# MTX2 – Metaxin 2 in Macaca fascicularis

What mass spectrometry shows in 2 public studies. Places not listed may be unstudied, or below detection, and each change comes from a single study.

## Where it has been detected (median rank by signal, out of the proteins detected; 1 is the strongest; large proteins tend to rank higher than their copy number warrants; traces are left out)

• cerebral cortex — no. 1200 of 5300 (1 study)
• spinal cord — no. 1500 of 5200 (1 study)

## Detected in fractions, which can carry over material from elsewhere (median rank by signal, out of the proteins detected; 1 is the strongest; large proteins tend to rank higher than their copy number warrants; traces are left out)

• cerebral cortex, synaptosomes — no. 1100 of 7900 (1 study)